== Oryza sativa Probable UDP-arabinose 4-epimerase 3 (UEL-3) [Q8H0B2] ==

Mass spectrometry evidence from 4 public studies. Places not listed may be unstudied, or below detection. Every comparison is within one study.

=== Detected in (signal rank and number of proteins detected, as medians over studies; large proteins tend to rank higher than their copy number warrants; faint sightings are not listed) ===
• anther — #690 of 1600 (1 study)
• leaf — #3100 of 7500 (3 studies, 1900 to 3600)
• seed — #3200 of 6000 (1 study)